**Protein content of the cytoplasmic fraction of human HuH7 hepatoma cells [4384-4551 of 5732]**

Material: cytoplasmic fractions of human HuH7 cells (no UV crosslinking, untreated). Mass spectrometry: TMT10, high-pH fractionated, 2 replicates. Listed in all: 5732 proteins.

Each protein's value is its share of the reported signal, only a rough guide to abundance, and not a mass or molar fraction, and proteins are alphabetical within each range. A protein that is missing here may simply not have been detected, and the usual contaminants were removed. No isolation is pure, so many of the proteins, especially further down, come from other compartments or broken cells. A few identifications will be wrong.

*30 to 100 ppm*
{"gene": "AFG2B", "description": "ATPase family gene 2 protein homolog B", "annotated_in": "cytoplasm and cytoskeleton"}
{"gene": "AGPAT2", "description": "1-acyl-sn-glycerol-3-phosphate acyltransferase beta", "annotated_in": "endoplasmic reticulum"}
{"gene": "ALG11", "description": "GDP-Man:Man(3)GlcNAc(2)-PP-Dol alpha-1,2-mannosyltransferase", "annotated_in": "endoplasmic reticulum"}
{"gene": "AMD1", "description": "S-adenosylmethionine decarboxylase proenzyme", "annotated_in": ""}
{"gene": "ANGEL2", "description": "Protein angel homolog 2", "annotated_in": ""}
{"gene": "APBB1", "description": "Amyloid beta A4 precursor protein-binding family B member 1", "annotated_in": ""}
{"gene": "BORCS6", "description": "BLOC-1-related complex subunit 6", "annotated_in": "lysosome"}
{"gene": "CELSR1", "description": "Cadherin EGF LAG seven-pass G-type receptor 1", "annotated_in": "cell membrane"}
{"gene": "CEP76", "description": "Centrosomal protein of 76 kDa", "annotated_in": "cytoplasm and cytoskeleton"}
{"gene": "CIAO1", "description": "Probable cytosolic iron-sulfur protein assembly protein CIAO1", "annotated_in": "cytoplasm"}
{"gene": "CYB5A", "description": "Cytochrome b5", "annotated_in": "endoplasmic reticulum and microsome membrane"}
{"gene": "CYTH1", "description": "Cytohesin-1", "annotated_in": "cell membrane and cytoplasm"}
{"gene": "DBI", "description": "Acyl-CoA-binding protein", "annotated_in": "endoplasmic reticulum and Golgi"}
{"gene": "DCAF10", "description": "DDB1- and CUL4-associated factor 10", "annotated_in": ""}
{"gene": "EP300", "description": "Histone acetyltransferase p300", "annotated_in": "cytoplasm and nucleus"}
{"gene": "FLYWCH2", "description": "FLYWCH family member 2", "annotated_in": ""}
{"gene": "GPHN", "description": "Gephyrin", "annotated_in": ""}
{"gene": "GPN1", "description": "GPN-loop GTPase 1", "annotated_in": "cytoplasm and nucleus"}
{"gene": "GPX4", "description": "Glutathione peroxidase", "annotated_in": ""}
{"gene": "HINT2", "description": "Adenosine 5'-monophosphoramidase HINT2", "annotated_in": "mitochondrion"}
{"gene": "HJURP", "description": "Holliday junction recognition protein", "annotated_in": "nucleus and nucleolus"}
{"gene": "HSD17B7", "description": "3-keto-steroid reductase/17-beta-hydroxysteroid dehydrogenase 7", "annotated_in": "endoplasmic reticulum"}
{"gene": "INTS14", "description": "Integrator complex subunit 14", "annotated_in": ""}
{"gene": "KIDINS220", "description": "Kinase D-interacting substrate of 220 kDa", "annotated_in": "membrane and late endosome"}
{"gene": "KLHL9", "description": "Kelch-like protein 9", "annotated_in": ""}
{"gene": "MAEA", "description": "Macrophage erythroblast attacher", "annotated_in": ""}
{"gene": "MCM8", "description": "DNA helicase MCM8", "annotated_in": "nucleus and chromosome"}
{"gene": "MGAT4A", "description": "Alpha-1,3-mannosyl-glycoprotein 4-beta-N-acetylglucosaminyltransferase A", "annotated_in": "Golgi and secreted"}
{"gene": "MIEN1", "description": "Migration and invasion enhancer 1", "annotated_in": ""}
{"gene": "MLYCD", "description": "Malonyl-CoA decarboxylase, mitochondrial", "annotated_in": "cytoplasm and mitochondrion"}
{"gene": "NBPF8", "description": "NBPF family member NBPF8", "annotated_in": "cytoplasm"}
{"gene": "NDRG1", "description": "Protein NDRG1", "annotated_in": "cytoplasm and cytosol"}
{"gene": "NDUFA7", "description": "NADH dehydrogenase [ubiquinone] 1 alpha subcomplex subunit 7", "annotated_in": "mitochondrion"}
{"gene": "NDUFB11", "description": "NADH dehydrogenase [ubiquinone] 1 beta subcomplex subunit 11, mitochondrial", "annotated_in": "mitochondrion"}
{"gene": "NEK5", "description": "Serine/threonine-protein kinase Nek5", "annotated_in": "cell projection and cilium"}
{"gene": "NIT1", "description": "Deaminated glutathione amidase", "annotated_in": "mitochondrion and cytoplasm"}
{"gene": "NMNAT1", "description": "Nicotinamide/nicotinic acid mononucleotide adenylyltransferase 1", "annotated_in": "nucleus"}
{"gene": "NUDT16", "description": "U8 snoRNA-decapping enzyme", "annotated_in": "nucleus and nucleoplasm"}
{"gene": "PALM2", "description": "Protein PALM2-AKAP2", "annotated_in": ""}
{"gene": "PHF10", "description": "PHD finger protein 10", "annotated_in": "nucleus"}
{"gene": "PJA2", "description": "E3 ubiquitin-protein ligase Praja-2", "annotated_in": "cytoplasm and cell membrane"}
{"gene": "PLXNA1", "description": "Plexin-A1", "annotated_in": "cell membrane"}
{"gene": "POC1B-GALNT4", "description": "Polypeptide N-acetylgalactosaminyltransferase", "annotated_in": ""}
{"gene": "POLR3F", "description": "DNA-directed RNA polymerase III subunit RPC6", "annotated_in": "nucleus"}
{"gene": "POLR3G", "description": "DNA-directed RNA polymerase III subunit RPC7", "annotated_in": ""}
{"gene": "PPAN", "description": "Protein PPAN-P2RY11", "annotated_in": ""}
{"gene": "PPP4C", "description": "Serine/threonine-protein phosphatase", "annotated_in": ""}
{"gene": "PRORP", "description": "Mitochondrial ribonuclease P catalytic subunit", "annotated_in": "mitochondrion"}
{"gene": "PSIP1", "description": "PC4 and SFRS1-interacting protein", "annotated_in": "nucleus"}
{"gene": "PTAR1", "description": "Protein prenyltransferase alpha subunit repeat-containing protein 1", "annotated_in": ""}
{"gene": "PXK", "description": "PX domain-containing protein kinase-like protein", "annotated_in": ""}
{"gene": "RAB3D", "description": "Ras-related protein Rab-3D", "annotated_in": "cell membrane"}
{"gene": "RABL2A", "description": "Rab-like protein 2A", "annotated_in": ""}
{"gene": "RBBP5", "description": "Retinoblastoma-binding protein 5", "annotated_in": "nucleus"}
{"gene": "RBM33", "description": "RNA-binding protein 33", "annotated_in": "nucleus and cytoplasm"}
{"gene": "RFK", "description": "Riboflavin kinase", "annotated_in": "cytoplasm"}
{"gene": "RIPK2", "description": "Receptor-interacting serine/threonine-protein kinase 2", "annotated_in": "cytoplasm and cell membrane"}
{"gene": "RNF216", "description": "E3 ubiquitin-protein ligase RNF216", "annotated_in": "cytoplasm and cytoplasmic vesicle"}
{"gene": "RNF25", "description": "E3 ubiquitin-protein ligase RNF25", "annotated_in": "cytoplasm"}
{"gene": "RPF2", "description": "Ribosome production factor 2 homolog", "annotated_in": ""}
{"gene": "RPS21", "description": "Small ribosomal subunit protein eS21", "annotated_in": "cytoplasm and cytosol"}
{"gene": "RRAGB", "description": "Ras-related GTP-binding protein B", "annotated_in": "cytoplasm and lysosome"}
{"gene": "SASH1", "description": "SAM and SH3 domain-containing protein 1", "annotated_in": "cytoplasm"}
{"gene": "SDHAF3", "description": "Succinate dehydrogenase assembly factor 3, mitochondrial", "annotated_in": "mitochondrion"}
{"gene": "SEC22A", "description": "Vesicle-trafficking protein SEC22a", "annotated_in": ""}
{"gene": "SELENOS", "description": "Selenoprotein S", "annotated_in": "endoplasmic reticulum and cytoplasm"}
{"gene": "SHCBP1", "description": "SHC SH2 domain-binding protein 1", "annotated_in": "midbody and cytoplasm"}
{"gene": "SKA2", "description": "Spindle and kinetochore-associated protein 2", "annotated_in": "cytoplasm and cytoskeleton"}
{"gene": "SLC45A4", "description": "Solute carrier family 45 member 4", "annotated_in": ""}
{"gene": "SOD2", "description": "Superoxide dismutase", "annotated_in": ""}
{"gene": "SPRYD7", "description": "SPRY domain-containing protein 7", "annotated_in": ""}
{"gene": "SRC", "description": "Proto-oncogene tyrosine-protein kinase Src", "annotated_in": "cell membrane and mitochondrion"}
{"gene": "STEEP1", "description": "STING ER exit protein", "annotated_in": "cytoplasm and endoplasmic reticulum"}
{"gene": "SURF6", "description": "Surfeit locus protein 6", "annotated_in": "nucleus and nucleoplasm"}
{"gene": "TBC1D17", "description": "TBC1 domain family member 17", "annotated_in": ""}
{"gene": "TMEM131L", "description": "Transmembrane protein 131-like", "annotated_in": "cell membrane and cytoplasm"}
{"gene": "TRAPPC9", "description": "Trafficking protein particle complex subunit 9", "annotated_in": ""}
{"gene": "TRIM11", "description": "E3 ubiquitin-protein ligase TRIM11", "annotated_in": "cytoplasm and nucleus"}
{"gene": "TYRO3", "description": "Tyrosine-protein kinase receptor TYRO3", "annotated_in": ""}
{"gene": "UBASH3B", "description": "Ubiquitin-associated and SH3 domain-containing protein B", "annotated_in": "cytoplasm and nucleus"}
{"gene": "UNC13D", "description": "Protein unc-13 homolog D", "annotated_in": "cytoplasm and membrane"}
{"gene": "VANGL1", "description": "Vang-like protein 1", "annotated_in": "cell membrane"}
{"gene": "VPS8", "description": "Vacuolar protein sorting-associated protein 8 homolog", "annotated_in": ""}
{"gene": "WBP2", "description": "WW domain-binding protein 2", "annotated_in": ""}
{"gene": "ZBTB8OS", "description": "Protein archease", "annotated_in": ""}
{"gene": "ZCCHC4", "description": "rRNA N(6)-adenosine-methyltransferase ZCCHC4", "annotated_in": "nucleus and nucleolus"}
{"gene": "ZFAND5", "description": "AN1-type zinc finger protein 5", "annotated_in": "cytoplasm"}
{"gene": "ZNF326", "description": "DBIRD complex subunit ZNF326", "annotated_in": "nucleus"}

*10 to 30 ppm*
{"gene": "AGAP3", "name": "Arf-GAP with GTPase, ANK repeat and PH domain-containing protein 3", "annotated_in": "cytoplasm"}
{"gene": "AGPAT5", "name": "1-acyl-sn-glycerol-3-phosphate acyltransferase epsilon", "annotated_in": "endoplasmic reticulum and nucleus"}
{"gene": "AKTIP", "name": "AKT-interacting protein", "annotated_in": "cytoplasm and cell membrane"}
{"gene": "ALKBH1", "name": "Nucleic acid dioxygenase ALKBH1", "annotated_in": "nucleus and mitochondrion"}
{"gene": "AMBRA1", "name": "Activating molecule in BECN1-regulated autophagy protein 1", "annotated_in": ""}
{"gene": "ARHGAP12", "name": "ARHGAP12 protein", "annotated_in": ""}
{"gene": "ARHGEF16", "name": "Rho guanine nucleotide exchange factor 16", "annotated_in": "cytoplasm"}
{"gene": "ASS1", "name": "Argininosuccinate synthase", "annotated_in": "cytoplasm and cytosol"}
{"gene": "C1orf43", "name": "Protein C1orf43", "annotated_in": "membrane and Golgi"}
{"gene": "CENPJ", "name": "Centromere protein J", "annotated_in": ""}
{"gene": "CHCHD2", "name": "Coiled-coil-helix-coiled-coil-helix domain-containing protein 2", "annotated_in": "nucleus and mitochondrion"}
{"gene": "CHFR", "name": "E3 ubiquitin-protein ligase CHFR", "annotated_in": "nucleus and pml body"}
{"gene": "CHMP6", "name": "Charged multivesicular body protein 6", "annotated_in": ""}
{"gene": "CHP1", "name": "Calcineurin B homologous protein 1", "annotated_in": "nucleus and cytoplasm"}
{"gene": "CMIP", "name": "C-Maf-inducing protein", "annotated_in": "nucleus and cytoplasm"}
{"gene": "COA7", "name": "Cytochrome c oxidase assembly factor 7", "annotated_in": "mitochondrion"}
{"gene": "COMMD4", "name": "COMM domain-containing protein 4", "annotated_in": ""}
{"gene": "CRELD2", "name": "Cysteine-rich with EGF-like domain protein 2", "annotated_in": ""}
{"gene": "CTBS", "name": "Di-N-acetylchitobiase", "annotated_in": "lysosome"}
{"gene": "CYBC1", "name": "Cytochrome b-245 chaperone 1", "annotated_in": "endoplasmic reticulum"}
{"gene": "DDX49", "name": "Probable ATP-dependent RNA helicase DDX49", "annotated_in": "nucleus and nucleolus"}
{"gene": "DENND10P1", "name": "Putative DENN domain-containing protein 10 B", "annotated_in": "late endosome"}
{"gene": "DSN1", "name": "Kinetochore-associated protein DSN1 homolog", "annotated_in": ""}
{"gene": "DTX3L", "name": "E3 ubiquitin-protein ligase DTX3L", "annotated_in": "cytoplasm and nucleus"}
{"gene": "EIF1AD", "name": "Probable RNA-binding protein EIF1AD", "annotated_in": ""}
{"gene": "ELL", "name": "RNA polymerase II elongation factor ELL", "annotated_in": "nucleus and cajal body"}
{"gene": "ELP6", "name": "Elongator complex protein 6", "annotated_in": ""}
{"gene": "EPM2AIP1", "name": "EPM2A-interacting protein 1", "annotated_in": "endoplasmic reticulum"}
{"gene": "ERRFI1", "name": "ERBB receptor feedback inhibitor 1", "annotated_in": "cytoplasm and cell membrane"}
{"gene": "GFUS", "name": "GDP-L-fucose synthase", "annotated_in": ""}
{"gene": "GLYCTK", "name": "Glycerate kinase", "annotated_in": "cytoplasm and mitochondrion"}
{"gene": "GNPTAB", "name": "N-acetylglucosamine-1-phosphotransferase subunits alpha/beta", "annotated_in": "Golgi"}
{"gene": "GPATCH1", "name": "G patch domain-containing protein 1", "annotated_in": ""}
{"gene": "HGSNAT", "name": "Heparan-alpha-glucosaminide N-acetyltransferase", "annotated_in": "lysosome"}
{"gene": "HNRNPH2", "name": "Heterogeneous nuclear ribonucleoprotein H2", "annotated_in": "nucleus and nucleoplasm"}
{"gene": "HPGD", "name": "15-hydroxyprostaglandin dehydrogenase", "annotated_in": ""}
{"gene": "KIF20B", "name": "Kinesin-like protein KIF20B", "annotated_in": "nucleus and cytoplasm"}
{"gene": "KLHL18", "name": "Kelch-like protein 18", "annotated_in": ""}
{"gene": "KRI1", "name": "Protein KRI1 homolog", "annotated_in": ""}
{"gene": "LRRC57", "name": "Leucine-rich repeat-containing protein 57", "annotated_in": "membrane"}
{"gene": "MEN1", "name": "Menin", "annotated_in": ""}
{"gene": "MOCS1", "name": "Molybdenum cofactor biosynthesis protein 1", "annotated_in": ""}
{"gene": "MYADM", "name": "Myeloid-associated differentiation marker", "annotated_in": ""}
{"gene": "NBN", "name": "Nibrin", "annotated_in": ""}
{"gene": "NCOA3", "name": "Nuclear receptor coactivator 3", "annotated_in": "cytoplasm and nucleus"}
{"gene": "NDRG2", "name": "Protein NDRG2", "annotated_in": ""}
{"gene": "NDST1", "name": "Bifunctional heparan sulfate N-deacetylase/N-sulfotransferase 1", "annotated_in": "Golgi"}
{"gene": "NOMO1", "name": "Nodal modulator 1", "annotated_in": ""}
{"gene": "ODC1", "name": "Ornithine decarboxylase", "annotated_in": ""}
{"gene": "PABPN1", "name": "Polyadenylate-binding protein 2", "annotated_in": "nucleus and cytoplasm"}
{"gene": "PARP12", "name": "Protein mono-ADP-ribosyltransferase PARP12", "annotated_in": "nucleus and Golgi"}
{"gene": "PFDN6", "name": "Prefoldin subunit 6", "annotated_in": ""}
{"gene": "PLA2G12B", "name": "Group XIIB secretory phospholipase A2-like protein", "annotated_in": "secreted"}
{"gene": "PTMS", "name": "Parathymosin", "annotated_in": ""}
{"gene": "RBBP9", "name": "Putative hydrolase RBBP9", "annotated_in": ""}
{"gene": "RBM34", "name": "RNA-binding protein 34", "annotated_in": "nucleus and nucleolus"}
{"gene": "REXO1", "name": "RNA exonuclease 1 homolog", "annotated_in": "nucleus"}
{"gene": "RIMOC1", "name": "RAB7A-interacting MON1-CCZ1 complex subunit 1", "annotated_in": "cytoplasm and cytosol"}
{"gene": "RNF31", "name": "E3 ubiquitin-protein ligase RNF31", "annotated_in": ""}
{"gene": "SGPP1", "name": "Sphingosine-1-phosphate phosphatase 1", "annotated_in": "endoplasmic reticulum and cell membrane"}
{"gene": "SLC9A6", "name": "Sodium/hydrogen exchanger 6", "annotated_in": ""}
{"gene": "SNX8", "name": "Sorting nexin-8", "annotated_in": "early endosome membrane"}
{"gene": "SRA1", "name": "Steroid receptor RNA activator 1", "annotated_in": "nucleus and cytoplasm"}
{"gene": "STXBP5", "name": "Syntaxin-binding protein 5", "annotated_in": "cytoplasm and cell membrane"}
{"gene": "SUMF1", "name": "Sulfatase-modifying factor 1", "annotated_in": ""}
{"gene": "SYF2", "name": "Pre-mRNA-splicing factor SYF2", "annotated_in": "nucleus"}
{"gene": "TBC1D2B", "name": "TBC1 domain family member 2B", "annotated_in": "early endosome"}
{"gene": "TJAP1", "name": "Tight junction-associated protein 1", "annotated_in": "Golgi and cell junction"}
{"gene": "TPRG1L", "name": "Tumor protein p63-regulated gene 1-like protein", "annotated_in": "cytoplasmic vesicle and secretory vesicle"}
{"gene": "TRIB1", "name": "Tribbles homolog 1", "annotated_in": ""}
{"gene": "TRIM4", "name": "E3 ubiquitin-protein ligase TRIM4", "annotated_in": "cytoplasm"}
{"gene": "TSR2", "name": "Pre-rRNA-processing protein TSR2 homolog", "annotated_in": ""}
{"gene": "UFC1", "name": "Ubiquitin-fold modifier-conjugating enzyme 1", "annotated_in": ""}
{"gene": "UTP15", "name": "U3 small nucleolar RNA-associated protein 15 homolog", "annotated_in": ""}
{"gene": "WDR74", "name": "WD repeat-containing protein 74", "annotated_in": "nucleus and nucleolus"}
{"gene": "XAB2", "name": "Pre-mRNA-splicing factor SYF1", "annotated_in": "nucleus"}
{"gene": "XPR1", "name": "Solute carrier family 53 member 1", "annotated_in": "cell membrane"}
{"gene": "ZBTB1", "name": "Zinc finger and BTB domain-containing protein 1", "annotated_in": "nucleus and nucleoplasm"}
{"gene": "ZCCHC3", "name": "Zinc finger CCHC domain-containing protein 3", "annotated_in": "cytoplasm"}
{"gene": "ZNF330", "name": "Zinc finger protein 330", "annotated_in": "nucleus and nucleolus"}